**Danio rerio Endoplasmic reticulum membrane protein complex subunit 7 (emc7)**

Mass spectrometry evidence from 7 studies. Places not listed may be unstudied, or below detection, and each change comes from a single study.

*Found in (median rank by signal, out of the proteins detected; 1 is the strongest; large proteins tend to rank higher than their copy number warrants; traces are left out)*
larval trunk	no. 740 of 5700 (1 study)
retina	no. 370 of 1300 (1 study)
PAC2 cells	no. 1600 of 6400 (1 study)
embryo	no. 2300 of 7700 (1 study)
liver	no. 2600 of 5200 (1 study)
larva	no. 2900 of 6000 (1 study)
ventricle	no. 2900 of 5000 (1 study)
atrium	no. 3100 of 5300 (1 study)